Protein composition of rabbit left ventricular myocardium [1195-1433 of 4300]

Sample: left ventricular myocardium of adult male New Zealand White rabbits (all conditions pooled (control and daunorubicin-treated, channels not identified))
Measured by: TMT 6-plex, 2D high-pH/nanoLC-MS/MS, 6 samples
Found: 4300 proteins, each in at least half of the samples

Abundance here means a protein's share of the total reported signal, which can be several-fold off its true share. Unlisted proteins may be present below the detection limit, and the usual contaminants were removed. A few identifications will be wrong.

1195. FKBP9 Peptidylprolyl isomerase | 0.016%
1196. UFL1 E3 UFM1-protein ligase 1 | 0.016%
1197. A0A5F9DKK4 Tubulin-folding cofactor E | 0.016%
1198. QARS1 Glutaminyl-tRNA synthetase | 0.016%
1199. YBX3 Y-box binding protein 3 | 0.016%
1200. CORO6 Coronin | 0.016%
1201. MAPKAPK2 MAP kinase-activated protein kinase 2 | 0.016%
1202. FAM114A2 Family with sequence similarity 114 member A2 | 0.016%
1203. NUDT9 Nudix hydrolase 9 | 0.016%
1204. G1TMZ2 Ribosomal_S7 domain-containing protein | 0.016%
1205. SPG7 SPG7 matrix AAA peptidase subunit, paraplegin | 0.016%
1206. SNRNP70 U1 small nuclear ribonucleoprotein 70 kDa | 0.016%
1207. G1TC10 UBC core domain-containing protein | 0.016%
1208. U3KNP3 Ig-like domain-containing protein | 0.016%
1209. PSMB5 Proteasome subunit beta | 0.016%
1210. EIF2S1 Eukaryotic translation initiation factor 2 subunit 1 | 0.016%
1211. G1SCY4 F-actin-capping protein subunit alpha | 0.016%
1212. RPL38 Large ribosomal subunit protein eL38 | 0.016%
1213. LACTB Lactamase beta | 0.016%
1214. TBCD Tubulin-specific chaperone D | 0.016%
1215. ADAMTSL4 ADAMTS like 4 | 0.016%
1216. TMX1 Thioredoxin related transmembrane protein 1 | 0.015%
1217. RTCA RNA 3-terminal phosphate cyclase | 0.015%
1218. Sirt3 NAD-dependent protein deacetylase | 0.015%
1219. TNNI1 Troponin I, slow skeletal muscle | 0.015%
1220. ATP6V1C1 V-type proton ATPase subunit C | 0.015%
1221. MTFR1L Mitochondrial fission regulator 1 like | 0.015%
1222. HPCAL1 Hippocalcin like 1 | 0.015%
1223. STT3A Dolichyl-diphosphooligosaccharide--protein glycotransferase | 0.015%
1224. GLS Glutaminase | 0.015%
1225. MAP2 Microtubule-associated protein | 0.015%
1226. SNRPA U1 small nuclear ribonucleoprotein A | 0.015%
1227. GRB2 Growth factor receptor bound protein 2 | 0.015%
1228. TRIM54 Tripartite motif-containing protein 54 | 0.015%
1229. GCDH Glutaryl-CoA dehydrogenase | 0.015%
1230. STAU2 Staufen double-stranded RNA binding protein 2 | 0.015%
1231. STOML2 Stomatin like 2 | 0.015%
1232. CARD6 Caspase recruitment domain family member 6 | 0.015%
1233. MTIF2 Mitochondrial translational initiation factor 2 | 0.015%
1234. ANXA4 Annexin | 0.015%
1235. PARVA Parvin alpha | 0.015%
1236. SLC3A2 Amino acid transporter heavy chain SLC3A2 | 0.015%
1237. AZGP1 Alpha-2-glycoprotein 1, zinc-binding | 0.015%
1238. FMC1-LUC7L2 FMC1-LUC7L2 readthrough | 0.015%
1239. MICAL3 F-actin monooxygenase | 0.015%
1240. G1U0Z6 Cytochrome c oxidase subunit 7B, mitochondrial | 0.015%
1241. FOXRED1 FAD dependent oxidoreductase domain containing 1 | 0.015%
1242. ATXN2L Ataxin 2 like | 0.015%
1243. CA1 Carbonic anhydrase 1 | 0.015%
1244. MRPL39 Mitochondrial ribosomal protein L39 | 0.015%
1245. TIPRL TIP41-like protein | 0.015%
1246. DIAPH2 Diaphanous related formin 2 | 0.015%
1247. MSRA Peptide-methionine (S)-S-oxide reductase | 0.015%
1248. POPDC2 Popeye domain containing 2 | 0.015%
1249. SH3BGR SH3 domain-binding glutamic acid-rich-like protein | 0.015%
1250. RANBP1 RAN binding protein 1 | 0.015%
1251. BLVRB Biliverdin reductase B | 0.015%
1252. LCMT1 Leucine carboxyl methyltransferase 1 | 0.015%
1253. ETF1 Eukaryotic peptide chain release factor subunit 1 | 0.015%
1254. PHKB Phosphorylase b kinase regulatory subunit | 0.015%
1255. RPL6 Large ribosomal subunit protein eL6 | 0.015%
1256. ANXA8 Annexin A8 | 0.015%
1257. ARPC5L Actin-related protein 2/3 complex subunit 5 | 0.015%
1258. COQ7 5-demethoxyubiquinone hydroxylase, mitochondrial | 0.015%
1259. HSCB HscB mitochondrial iron-sulfur cluster cochaperone | 0.015%
1260. ARL6IP5 PRA1 family protein | 0.015%
1261. THBS1 Thrombospondin 1 | 0.015%
1262. CMAS CMP-N-acetylneuraminic acid synthase | 0.015%
1263. G1SN33 Structural maintenance of chromosomes protein 1A | 0.015%
1264. PLVAP Plasmalemma vesicle associated protein | 0.015%
1265. ALDH1A2 Aldehyde dehydrogenase 1 family member A2 | 0.015%
1266. EMD Emerin | 0.015%
1267. PPP5C Serine/threonine-protein phosphatase | 0.015%
1268. MRPS9 Mitochondrial ribosomal protein S9 | 0.015%
1269. G1U0B5 Protein phosphatase methylesterase 1 | 0.015%
1270. MRPS15 28S ribosomal protein S15, mitochondrial | 0.015%
1271. RCN2 Reticulocalbin 2 | 0.015%
1272. A0A5F9DTZ5 Ras GTPase-activating protein-binding protein 1 | 0.015%
1273. A0A5F9D4V6 TNF receptor associated protein 1 | 0.015%
1274. TXLNB Taxilin beta | 0.015%
1275. OSBP Oxysterol-binding protein 1 | 0.015%
1276. SYNC Syncoilin, intermediate filament protein | 0.015%
1277. EIF2A Eukaryotic translation initiation factor 2A | 0.015%
1278. EFEMP1 EGF containing fibulin extracellular matrix protein 1 | 0.015%
1279. SEC13 GATOR complex protein SEC13 | 0.015%
1280. DLG1 Discs large MAGUK scaffold protein 1 | 0.015%
1281. SNX12 Sorting nexin 12 | 0.015%
1282. SNAP23 Synaptosomal-associated protein | 0.015%
1283. COMT Catechol O-methyltransferase | 0.015%
1284. PSMB3 Proteasome subunit beta | 0.015%
1285. SNX6 Sorting nexin | 0.015%
1286. TAF15 TATA-box binding protein associated factor 15 | 0.015%
1287. KLKB1 Kallikrein B1 | 0.015%
1288. PTPA Serine/threonine-protein phosphatase 2A activator | 0.015%
1289. NANS N-acetylneuraminate synthase | 0.015%
1290. LRRC59 Leucine rich repeat containing 59 | 0.015%
1291. A0A5F9CKI2 adenine phosphoribosyltransferase | 0.014%
1292. P03984 Ig kappa chain b5 variant C region | 0.014%
1293. NDUFC1 Complex I-KFYI | 0.014%
1294. G1TB64 MCD domain-containing protein | 0.014%
1295. NPLOC4 NPL4 homolog, ubiquitin recognition factor | 0.014%
1296. AOX1 Aldehyde oxidase | 0.014%
1297. RBP4 Retinol-binding protein 4 | 0.014%
1298. SGCB Beta-sarcoglycan | 0.014%
1299. HSD17B8 Hydroxysteroid 17-beta dehydrogenase 8 | 0.014%
1300. ESYT1 Extended synaptotagmin 1 | 0.014%
1301. PTGES3 Prostaglandin E synthase 3 | 0.014%
1302. COX7A1 Cytochrome c oxidase subunit 7A1 | 0.014%
1303. RPS15A Small ribosomal subunit protein uS8 | 0.014%
1304. CISD2 CDGSH iron sulfur domain 2 | 0.014%
1305. HDAC1 Histone deacetylase 1 | 0.014%
1306. G1T9J4 cAMP-regulated phosphoprotein 19 | 0.014%
1307. RHOA Ras homolog family member A | 0.014%
1308. C2 C3/C5 convertase | 0.014%
1309. UFD1 Ubiquitin recognition factor in ER associated degradation 1 | 0.014%
1310. RPS7 Small ribosomal subunit protein eS7 | 0.014%
1311. HSPA12B Heat shock protein family A (Hsp70) member 12B | 0.014%
1312. CLTCL1 Clathrin heavy chain | 0.014%
1313. PGM3 Phosphoacetylglucosamine mutase | 0.014%
1314. FTH1 Ferritin heavy chain | 0.014%
1315. BASP1 Brain abundant membrane attached signal protein 1 | 0.014%
1316. G1SQB0 Growth hormone inducible transmembrane protein | 0.014%
1317. PAPLN Papilin, proteoglycan like sulfated glycoprotein | 0.014%
1318. THEM4 Thioesterase superfamily member 4 | 0.014%
1319. PSMA8 Proteasome 20S subunit alpha 8 | 0.014%
1320. TCAP Titin-cap | 0.014%
1321. SRPRB Signal recognition particle receptor subunit beta | 0.014%
1322. MT-ND2 NADH-ubiquinone oxidoreductase chain 2 | 0.014%
1323. PRPF8 Pre-mRNA processing factor 8 | 0.014%
1324. ALAD Delta-aminolevulinic acid dehydratase | 0.014%
1325. CA4 Carbonic anhydrase 4 | 0.014%
1326. IPO7 Importin 7 | 0.014%
1327. FBLN1 Fibulin 1 | 0.014%
1328. RPL30 Large ribosomal subunit protein eL30 | 0.014%
1329. STRN Striatin | 0.014%
1330. SAFB Scaffold attachment factor B | 0.014%
1331. UMPS OMPdecase | 0.014%
1332. TMEM143 Transmembrane protein 143 | 0.014%
1333. PRMT5 Protein arginine N-methyltransferase 5 | 0.014%
1334. BVES Blood vessel epicardial substance | 0.014%
1335. DHRS7C Dehydrogenase/reductase 7C | 0.014%
1336. UBFD1 Ubiquitin family domain containing 1 | 0.014%
1337. G1SN67 SERPIN domain-containing protein | 0.014%
1338. PSMD7 Proteasome 26S subunit, non-ATPase 7 | 0.014%
1339. BCAP29 B-cell receptor-associated protein | 0.014%
1340. AKR1C26 Prostaglandin-E(2) 9-reductase | 0.014%
1341. SPARC SPARC | 0.014%
1342. HDGFL3 HDGF like 3 | 0.014%
1343. RPL14 Large ribosomal subunit protein eL14 | 0.014%
1344. D2HGDH D-2-hydroxyglutarate dehydrogenase | 0.014%
1345. MRPS22 Mitochondrial ribosomal protein S22 | 0.014%
1346. TBCB Tubulin folding cofactor B | 0.014%
1347. GCN1 GCN1 activator of EIF2AK4 | 0.014%
1348. ECHDC2 Enoyl-CoA hydratase domain containing 2 | 0.014%
1349. FLII FLII actin remodeling protein | 0.014%
1350. KIF12 Alpha-1-microglobulin | 0.014%
1351. PITPNB Phosphatidylinositol transfer protein beta | 0.014%
1352. A0A5F9D7Z3 DnaJ homolog subfamily A member 3, mitochondrial | 0.014%
1353. VPS13C Vacuolar protein sorting 13 homolog C | 0.014%
1354. MYL4 Myosin light chain 4 | 0.014%
1355. LOXL2 Lysyl oxidase homolog | 0.014%
1356. ARVCF ARVCF delta catenin family member | 0.014%
1357. PICALM Phosphatidylinositol binding clathrin assembly protein | 0.014%
1358. RTN3 Reticulon | 0.014%
1359. A0A5F9C3I6 Progesterone receptor membrane component 2 | 0.014%
1360. G1TA37 Barrier-to-autointegration factor | 0.014%
1361. PFN1 Profilin | 0.014%
1362. CYFIP1 Cytoplasmic FMR1-interacting protein | 0.014%
1363. A0A5F9C8D3 Cofilin, non-muscle isoform | 0.014%
1364. PPP3CA Serine/threonine-protein phosphatase | 0.014%
1365. SF3B3 Splicing factor 3b subunit 3 | 0.014%
1366. CAPRIN1 Cell cycle associated protein 1 | 0.013%
1367. INPPL1 Inositol polyphosphate phosphatase like 1 | 0.013%
1368. CD163 CD163 molecule | 0.013%
1369. SGCG Gamma-sarcoglycan | 0.013%
1370. STMN1 Stathmin | 0.013%
1371. AAK1 AP2 associated kinase 1 | 0.013%
1372. G1T823 ADF-H domain-containing protein | 0.013%
1373. TMEM43 Transmembrane protein 43 | 0.013%
1374. FXR2 FMR1 autosomal homolog 2 | 0.013%
1375. PACSIN1 Protein kinase C and casein kinase substrate in neurons protein 1 | 0.013%
1376. G1SXR7 RRM domain-containing protein | 0.013%
1377. MRPS35 Mitochondrial ribosomal protein S35 | 0.013%
1378. RPL35A Large ribosomal subunit protein eL33 | 0.013%
1379. G1TZC2 E3 SUMO-protein ligase RanBP2 | 0.013%
1380. TFG Trafficking from ER to golgi regulator | 0.013%
1381. RPS23 Small ribosomal subunit protein uS12 | 0.013%
1382. A0A5F9CHL8 Glutathione S-transferase | 0.013%
1383. MCCC1 Methylcrotonoyl-CoA carboxylase 1 | 0.013%
1384. FAM98A Family with sequence similarity 98 member A | 0.013%
1385. G1U7C1 WD_REPEATS_REGION domain-containing protein | 0.013%
1386. HECTD1 HECT-type E3 ubiquitin transferase | 0.013%
1387. PELO Protein pelota homolog | 0.013%
1388. ZNF34 60S ribosomal protein L8 | 0.013%
1389. SMC3 Chondroitin sulfate proteoglycan 6 | 0.013%
1390. ACSL5 Acyl-CoA synthetase long chain family member 5 | 0.013%
1391. CEP128 Centrosomal protein 128 | 0.013%
1392. AMPD3 AMP deaminase | 0.013%
1393. CORO1A Coronin | 0.013%
1394. AADAT Aminoadipate aminotransferase | 0.013%
1395. TPD52 Tumor protein D52 | 0.013%
1396. FYCO1 FYVE and coiled-coil domain containing 1 | 0.013%
1397. DNAJB11 J domain-containing protein | 0.013%
1398. PCBP2 Poly(rC) binding protein 2 | 0.013%
1399. GPHN Molybdopterin molybdenumtransferase | 0.013%
1400. PSMB1 Proteasome subunit beta | 0.013%
1401. LOC100340954 Thymosin beta | 0.013%
1402. KCTD12 Potassium channel tetramerization domain containing 12 | 0.013%
1403. THBS4 Thrombospondin 4 | 0.013%
1404. G1U2E9 D-dopachrome decarboxylase | 0.013%
1405. EIF3F Eukaryotic translation initiation factor 3 subunit F | 0.013%
1406. G1U266 LYR motif containing 4 | 0.013%
1407. ATP6V1B2 Vacuolar proton pump subunit B | 0.013%
1408. SNRNP200 Small nuclear ribonucleoprotein U5 subunit 200 | 0.013%
1409. MIF Macrophage migration inhibitory factor | 0.013%
1410. GOLGA3 Golgin A3 | 0.013%
1411. EHHADH Enoyl-CoA hydratase | 0.013%
1412. IMPDH2 Inosine-5-monophosphate dehydrogenase | 0.013%
1413. COQ10B Coenzyme Q10B | 0.013%
1414. SEC23IP SEC23 interacting protein | 0.013%
1415. TPD52L2 TPD52 like 2 | 0.013%
1416. COPS5 COP9 signalosome subunit 5 | 0.013%
1417. SGCA Alpha-sarcoglycan | 0.013%
1418. AFDN Afadin, adherens junction formation factor | 0.013%
1419. TAPT1 Transmembrane anterior posterior transformation 1 | 0.013%
1420. A0A5F9D3H1 ArsA/GET3 Anion-transporting ATPase-like domain-containing protein | 0.013%
1421. ALPK3 Alpha kinase 3 | 0.013%
1422. EPB41 Protein 4.1 | 0.013%
1423. MPP6 Membrane palmitoylated protein 6 | 0.013%
1424. SLC25A24 Mitochondrial adenyl nucleotide antiporter SLC25A24 | 0.013%
1425. GLRX Glutaredoxin-1 | 0.013%
1426. ABCF1 ATP binding cassette subfamily F member 1 | 0.013%
1427. GRSF1 G-rich RNA sequence binding factor 1 | 0.013%
1428. SLC5A3 Solute carrier family 5 member 3 | 0.013%
1429. LPCAT3 Lysophosphatidylcholine acyltransferase 3 | 0.013%
1430. SMARCC2 SWI/SNF related, matrix associated, actin dependent regulator of chromatin subfamily c member 2 | 0.013%
1431. HNRNPH3 Heterogeneous nuclear ribonucleoprotein H3 | 0.013%
1432. TMED4 Transmembrane p24 trafficking protein 4 | 0.013%
1433. MRPL17 39S ribosomal protein L17, mitochondrial | 0.013%